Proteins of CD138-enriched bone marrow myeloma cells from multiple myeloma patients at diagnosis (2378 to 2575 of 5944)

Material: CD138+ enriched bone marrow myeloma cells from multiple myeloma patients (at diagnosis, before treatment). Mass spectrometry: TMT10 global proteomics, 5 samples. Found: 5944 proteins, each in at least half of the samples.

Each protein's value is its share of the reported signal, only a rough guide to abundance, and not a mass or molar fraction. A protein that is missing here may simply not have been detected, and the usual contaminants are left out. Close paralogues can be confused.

• MAN1A2 – Mannosyl-oligosaccharide 1,2-alpha-mannosidase IB [O60476] | 100 ppm
• MEPCE – 7SK snRNA methylphosphate capping enzyme [Q7L2J0] | 100 ppm
• P4HA1 – Prolyl 4-hydroxylase subunit alpha-1 [P13674] | 100 ppm
• PTGES2 – Prostaglandin E synthase 2 [Q9H7Z7] | 100 ppm
• PBK – Lymphokine-activated killer T-cell-originated protein kinase [Q96KB5] | 100 ppm
• TOR1AIP2 – Torsin-1A-interacting protein 2 [Q8NFQ8] | 100 ppm
• STX12 – Syntaxin-12 [Q86Y82] | 100 ppm
• PFDN6 – Prefoldin subunit 6 [O15212] | 100 ppm
• DPM1 – Dolichol-phosphate mannosyltransferase subunit 1 [O60762] | 100 ppm
• NIT2 – Omega-amidase NIT2 [Q9NQR4] | 100 ppm
• GNL3L – Guanine nucleotide-binding protein-like 3-like protein [Q9NVN8] | 100 ppm
• RABGAP1L – Rab GTPase-activating protein 1-like [Q5R372] | 100 ppm
• GABARAPL2/GABARAPL1/GABARAP – Gamma-aminobutyric acid receptor-associated protein-like 2 [P60520] | 100 ppm
• TIMM9 – Mitochondrial import inner membrane translocase subunit Tim9 [Q9Y5J7] | 100 ppm
• MYCBP – c-Myc-binding protein [Q99417] | 100 ppm
• EDC3 – Enhancer of mRNA-decapping protein 3 [Q96F86] | 100 ppm
• AP2A2 – AP-2 complex subunit alpha-2 [O94973] | 100 ppm
• KDSR – 3-ketodihydrosphingosine reductase [Q06136] | 99 ppm
• EIF4E – Eukaryotic translation initiation factor 4E [P06730] | 99 ppm
• TNRC6B – Trinucleotide repeat-containing gene 6B protein [Q9UPQ9] | 99 ppm
• PPP2R5E/PPP2R5B – Serine/threonine-protein phosphatase 2A 56 kDa regulatory subunit epsilon isoform [Q16537] | 99 ppm
• ALDH7A1 – Alpha-aminoadipic semialdehyde dehydrogenase [P49419] | 99 ppm
• EIF2B1 – Translation initiation factor eIF2B subunit alpha [Q14232] | 99 ppm
• MBD2 – Methyl-CpG-binding domain protein 2 [Q9UBB5] | 99 ppm
• CHCHD2/CHCHD2P9 – Coiled-coil-helix-coiled-coil-helix domain-containing protein 2 [Q9Y6H1] | 99 ppm
• DDRGK1/MSN – DDRGK domain-containing protein 1 [Q96HY6] | 99 ppm
• WDR5 – WD repeat-containing protein 5 [P61964] | 99 ppm
• IRF9 – Interferon regulatory factor 9 [Q00978] | 99 ppm
• SLC25A42 – Mitochondrial coenzyme A transporter SLC25A42 [Q86VD7] | 99 ppm
• NAA50 – N-alpha-acetyltransferase 50 [Q9GZZ1] | 99 ppm
• PLEKHF2 – Pleckstrin homology domain-containing family F member 2 [Q9H8W4] | 99 ppm
• SERPINH1 – Serpin H1 [P50454] | 99 ppm
• PLCL2 – Inactive phospholipase C-like protein 2 [Q9UPR0] | 99 ppm
• RALGPS2 – Ras-specific guanine nucleotide-releasing factor RalGPS2 [Q86X27] | 99 ppm
• SELENOH – Selenoprotein H [Q8IZQ5] | 99 ppm
• UFD1 – Ubiquitin recognition factor in ER-associated degradation protein 1 [Q92890] | 99 ppm
• NSUN4 – 5-cytosine rRNA methyltransferase NSUN4 [Q96CB9] | 99 ppm
• ME1 – NADP-dependent malic enzyme [P48163] | 98 ppm
• TRMT1 – tRNA (guanine(26)-N(2))-dimethyltransferase [Q9NXH9] | 98 ppm
• FYB1 – FYN-binding protein 1 [O15117] | 98 ppm
• TEX10 – Testis-expressed protein 10 [Q9NXF1] | 98 ppm
• ARFGEF1 – Brefeldin A-inhibited guanine nucleotide-exchange protein 1 [Q9Y6D6] | 98 ppm
• ZBP1 – Z-DNA-binding protein 1 [Q9H171] | 98 ppm
• SPTLC1 – Serine palmitoyltransferase 1 [O15269] | 98 ppm
• UTP20 – Small subunit processome component 20 homolog [O75691] | 98 ppm
• DBR1 – Lariat debranching enzyme [Q9UK59] | 98 ppm
• RCN2 – Reticulocalbin-2 [Q14257] | 98 ppm
• UQCRQ – Cytochrome b-c1 complex subunit 8 [O14949] | 98 ppm
• RBM47 – RNA-binding protein 47 [A0AV96] | 98 ppm
• ATP6V0D1 – V-type proton ATPase subunit d 1 [P61421] | 98 ppm
• NT5C3A – Cytosolic 5'-nucleotidase 3A [Q9H0P0] | 98 ppm
• LY75/CD302 – Lymphocyte antigen 75 [O60449] | 98 ppm
• ENO2 – Gamma-enolase [P09104] | 98 ppm
• STAG2 – Cohesin subunit SA-2 [Q8N3U4] | 98 ppm
• CREBBP – CREB-binding protein [Q92793] | 98 ppm
• DRAP1 – Dr1-associated corepressor [Q14919] | 98 ppm
• RFT1 – Man(5)GlcNAc(2)-PP-dolichol translocation protein RFT1 [Q96AA3] | 98 ppm
• SELENBP1 – Methanethiol oxidase [Q13228] | 98 ppm
• AGPAT3 – 1-acyl-sn-glycerol-3-phosphate acyltransferase gamma [Q9NRZ7] | 98 ppm
• SCAF1 – Splicing factor, arginine/serine-rich 19 [Q9H7N4] | 98 ppm
• PPP1R21 – Protein phosphatase 1 regulatory subunit 21 [Q6ZMI0] | 98 ppm
• ASAP1 – Arf-GAP with SH3 domain, ANK repeat and PH domain-containing protein 1 [Q9ULH1] | 98 ppm
• CCDC25 – Coiled-coil domain-containing protein 25 [Q86WR0] | 97 ppm
• DRG1 – Developmentally-regulated GTP-binding protein 1 [Q9Y295] | 97 ppm
• MYO1B – Unconventional myosin-Ib [O43795] | 97 ppm
• EARS2 – Nondiscriminating glutamyl-tRNA synthetase EARS2, mitochondrial [Q5JPH6] | 97 ppm
• LCMT1 – Leucine carboxyl methyltransferase 1 [Q9UIC8] | 97 ppm
• MAVS – Mitochondrial antiviral-signaling protein [Q7Z434] | 97 ppm
• RRP9 – U3 small nucleolar RNA-interacting protein 2 [O43818] | 97 ppm
• OXSR1 – Serine/threonine-protein kinase OSR1 [O95747] | 97 ppm
• RFC1 – Replication factor C subunit 1 [P35251] | 97 ppm
• XAB2 – Pre-mRNA-splicing factor SYF1 [Q9HCS7] | 97 ppm
• GOSR2 – Golgi SNAP receptor complex member 2 [O14653] | 97 ppm
• CD48 – CD48 antigen [P09326] | 97 ppm
• RABL6 – Rab-like protein 6 [Q3YEC7] | 97 ppm
• CHCHD3 – MICOS complex subunit MIC19 [Q9NX63] | 97 ppm
• EPHX2 – Bifunctional epoxide hydrolase 2 [P34913] | 97 ppm
• CNOT3 – CCR4-NOT transcription complex subunit 3 [O75175] | 97 ppm
• SERPINA1 – Alpha-1-antitrypsin [P01009] | 97 ppm
• ADSL – Adenylosuccinate lyase [P30566] | 97 ppm
• ACP2 – Lysosomal acid phosphatase [P11117] | 97 ppm
• LACTB2 – Endoribonuclease LACTB2 [Q53H82] | 97 ppm
• DNAJA3 – DnaJ homolog subfamily A member 3, mitochondrial [Q96EY1] | 96 ppm
• LEO1 – RNA polymerase-associated protein LEO1 [Q8WVC0] | 96 ppm
• TRMT5 – tRNA (guanine(37)-N(1))-methyltransferase [Q32P41] | 96 ppm
• TNIP1 – TNFAIP3-interacting protein 1 [Q15025] | 96 ppm
• NUP35 – Nucleoporin NUP35 [Q8NFH5] | 96 ppm
• MRPL19 – Large ribosomal subunit protein bL19m [P49406] | 96 ppm
• WFS1 – Wolframin [O76024] | 96 ppm
• DHX8 – ATP-dependent RNA helicase DHX8 [Q14562] | 96 ppm
• EIF2AK4 – eIF-2-alpha kinase GCN2 [Q9P2K8] | 96 ppm
• NOP16 – Nucleolar protein 16 [Q9Y3C1] | 96 ppm
• ABCB6/ABCB5 – ATP-binding cassette sub-family B member 6 [Q9NP58] | 96 ppm
• GIMAP4 – GTPase IMAP family member 4 [Q9NUV9] | 96 ppm
• IRF5 – Interferon regulatory factor 5 [Q13568] | 96 ppm
• AGA – N(4)-(beta-N-acetylglucosaminyl)-L-asparaginase [P20933] | 96 ppm
• SCAMP1 – Secretory carrier-associated membrane protein 1 [O15126] | 96 ppm
• SCAF11 – Protein SCAF11 [Q99590] | 96 ppm
• SLAIN2 – SLAIN motif-containing protein 2 [Q9P270] | 96 ppm
• UCHL3 – Ubiquitin carboxyl-terminal hydrolase isozyme L3 [P15374] | 96 ppm
• XRCC4 – DNA repair protein XRCC4 [Q13426] | 96 ppm
• WAC – WW domain-containing adapter protein with coiled-coil [Q9BTA9] | 96 ppm
• PTPN2 – Tyrosine-protein phosphatase non-receptor type 2 [P17706] | 96 ppm
• SLC2A3/SLC2A14 – Solute carrier family 2, facilitated glucose transporter member 3 [P11169] | 96 ppm
• PKN1 – Serine/threonine-protein kinase N1 [Q16512] | 96 ppm
• SCCPDH – Saccharopine dehydrogenase-like oxidoreductase [Q8NBX0] | 96 ppm
• CRYBG3 – Very large A-kinase anchor protein [Q68DQ2] | 95 ppm
• NAA10/NAA11 – N-alpha-acetyltransferase 10 [P41227] | 95 ppm
• MRPS30 – Large ribosomal subunit protein mL65 [Q9NP92] | 95 ppm
• ASPH – Aspartyl/asparaginyl beta-hydroxylase [Q12797] | 95 ppm
• TXNDC17 – Thioredoxin domain-containing protein 17 [Q9BRA2] | 95 ppm
• NAP1L4 – Nucleosome assembly protein 1-like 4 [Q99733] | 95 ppm
• PUDP – Pseudouridine-5'-phosphatase [Q08623] | 95 ppm
• CD55 – Complement decay-accelerating factor [P08174] | 95 ppm
• CMSS1 – Protein CMSS1 [Q9BQ75] | 95 ppm
• SDAD1 – Protein SDA1 homolog [Q9NVU7] | 95 ppm
• TXLNG – Gamma-taxilin [Q9NUQ3] | 95 ppm
• AK1/AK5 – Adenylate kinase isoenzyme 1 [P00568] | 95 ppm
• YME1L1 – ATP-dependent zinc metalloprotease YME1L1 [Q96TA2] | 95 ppm
• MEF2D – Myocyte-specific enhancer factor 2D [Q14814] | 95 ppm
• DDX39A – ATP-dependent RNA helicase DDX39A [O00148] | 95 ppm
• PLCB2 – 1-phosphatidylinositol 4,5-bisphosphate phosphodiesterase beta-2 [Q00722] | 95 ppm
• LRCH3/LRCH1 – DISP complex protein LRCH3 [Q96II8] | 95 ppm
• NBEAL2 – Neurobeachin-like protein 2 [Q6ZNJ1] | 95 ppm
• GIT1 – ARF GTPase-activating protein GIT1 [Q9Y2X7] | 95 ppm
• ITGB7 – Integrin beta-7 [P26010] | 95 ppm
• PIK3C2A – Phosphatidylinositol 4-phosphate 3-kinase C2 domain-containing subunit alpha [O00443] | 94 ppm
• CARS2 – Probable cysteine--tRNA ligase, mitochondrial [Q9HA77] | 94 ppm
• GOLIM4 – Golgi integral membrane protein 4 [O00461] | 94 ppm
• STRN4 – Striatin-4 [Q9NRL3] | 94 ppm
• SLC25A1 – Tricarboxylate transport protein, mitochondrial [P53007] | 94 ppm
• TXNRD2 – Thioredoxin reductase 2, mitochondrial [Q9NNW7] | 94 ppm
• MRPL3 – Large ribosomal subunit protein uL3m [P09001] | 94 ppm
• SYNGR2 – Synaptogyrin-2 [O43760] | 94 ppm
• NFS1 – Cysteine desulfurase [Q9Y697] | 94 ppm
• COPG2 – Coatomer subunit gamma-2 [Q9UBF2] | 94 ppm
• VPS35L – VPS35 endosomal protein-sorting factor-like [Q7Z3J2] | 94 ppm
• POLR2H – DNA-directed RNA polymerases I, II, and III subunit RPABC3 [P52434] | 94 ppm
• MRPS10 – Small ribosomal subunit protein uS10m [P82664] | 94 ppm
• HEBP1 – Heme-binding protein 1 [Q9NRV9] | 94 ppm
• MYO1G – Unconventional myosin-Ig [B0I1T2] | 94 ppm
• HSPA4L – Heat shock 70 kDa protein 4L [O95757] | 94 ppm
• RHOT1 – Mitochondrial Rho GTPase 1 [Q8IXI2] | 94 ppm
• PIP4K2A – Phosphatidylinositol 5-phosphate 4-kinase type-2 alpha [P48426] | 94 ppm
• STXBP3 – Syntaxin-binding protein 3 [O00186] | 93 ppm
• CENPB – Major centromere autoantigen B [P07199] | 93 ppm
• SELENOF – Selenoprotein F [O60613] | 93 ppm
• GALM – Galactose mutarotase [Q96C23] | 93 ppm
• TMEM126A – Transmembrane protein 126A [Q9H061] | 93 ppm
• COQ8A – Atypical kinase COQ8A, mitochondrial [Q8NI60] | 93 ppm
• CCDC51 – Mitochondrial potassium channel [Q96ER9] | 93 ppm
• NUP54 – Nucleoporin p54 [Q7Z3B4] | 93 ppm
• ZFP91/ZNF714/ZNF257 – E3 ubiquitin-protein ligase ZFP91 [Q96JP5] | 93 ppm
• CRK – Adapter molecule crk [P46108] | 93 ppm
• EDEM3 – ER degradation-enhancing alpha-mannosidase-like protein 3 [Q9BZQ6] | 93 ppm
• RBX1 – E3 ubiquitin-protein ligase RBX1 [P62877] | 93 ppm
• PEX14 – Peroxisomal membrane protein PEX14 [O75381] | 93 ppm
• COG5 – Conserved oligomeric Golgi complex subunit 5 [Q9UP83] | 93 ppm
• HDAC2 – Histone deacetylase 2 [Q92769] | 93 ppm
• SRSF5 – Serine/arginine-rich splicing factor 5 [Q13243] | 93 ppm
• NOSIP – Nitric oxide synthase-interacting protein [Q9Y314] | 93 ppm
• ETV6 – Transcription factor ETV6 [P41212] | 92 ppm
• LEMD2 – LEM domain-containing protein 2 [Q8NC56] | 92 ppm
• C19orf53/SCN10A – Leydig cell tumor 10 kDa protein homolog [Q9UNZ5] | 92 ppm
• ARID3A – AT-rich interactive domain-containing protein 3A [Q99856] | 92 ppm
• MAPKAPK3/TSSK3/PRKY/… – MAP kinase-activated protein kinase 3 [Q16644] | 92 ppm
• ATOX1 – Copper transport protein ATOX1 [O00244] | 92 ppm
• EXOC6 – Exocyst complex component 6 [Q8TAG9] | 92 ppm
• ADO – 2-aminoethanethiol dioxygenase [Q96SZ5] | 92 ppm
• CD2BP2 – CD2 antigen cytoplasmic tail-binding protein 2 [O95400] | 92 ppm
• ARAP1 – Arf-GAP with Rho-GAP domain, ANK repeat and PH domain-containing protein 1 [Q96P48] | 92 ppm
• VPS28 – Vacuolar protein sorting-associated protein 28 homolog [Q9UK41] | 92 ppm
• SERF2 – Small EDRK-rich factor 2 [P84101] | 92 ppm
• RAB22A – Ras-related protein Rab-22A [Q9UL26] | 92 ppm
• REXO2 – Oligoribonuclease, mitochondrial [Q9Y3B8] | 91 ppm
• CTH – Cystathionine gamma-lyase [P32929] | 91 ppm
• PIK3R4 – Phosphoinositide 3-kinase regulatory subunit 4 [Q99570] | 91 ppm
• WDR91 – WD repeat-containing protein 91 [A4D1P6] | 91 ppm
• POLB – DNA polymerase beta [P06746] | 91 ppm
• EMD – Emerin [P50402] | 91 ppm
• TRIP12 – E3 ubiquitin-protein ligase TRIP12 [Q14669] | 91 ppm
• PGM2L1 – Glucose 1,6-bisphosphate synthase [Q6PCE3] | 91 ppm
• IKBKG – NF-kappa-B essential modulator [Q9Y6K9] | 91 ppm
• TUT1 – Speckle targeted PIP5K1A-regulated poly(A) polymerase [Q9H6E5] | 91 ppm
• EXOC2 – Exocyst complex component 2 [Q96KP1] | 91 ppm
• VPS26A – Vacuolar protein sorting-associated protein 26A [O75436] | 91 ppm
• ENY2 – Transcription and mRNA export factor ENY2 [Q9NPA8] | 91 ppm
• PANK4 – 4'-phosphopantetheine phosphatase [Q9NVE7] | 91 ppm
• METAP2 – Methionine aminopeptidase 2 [P50579] | 91 ppm
• SIN3A – Paired amphipathic helix protein Sin3a [Q96ST3] | 91 ppm
• GTF2E1 – General transcription factor IIE subunit 1 [P29083] | 90 ppm
• POM121C/POM121 – Nuclear envelope pore membrane protein POM 121C [A8CG34] | 90 ppm
• PLD3 – 5'-3' exonuclease PLD3 [Q8IV08] | 90 ppm
• EHD4 – EH domain-containing protein 4 [Q9H223] | 90 ppm
• EXOC8 – Exocyst complex component 8 [Q8IYI6] | 90 ppm
• UROD – Uroporphyrinogen decarboxylase [P06132] | 90 ppm
• CCDC9 – Coiled-coil domain-containing protein 9 [Q9Y3X0] | 90 ppm
• PDK3 – [Pyruvate dehydrogenase (acetyl-transferring)] kinase isozyme 3, mitochondrial [Q15120] | 90 ppm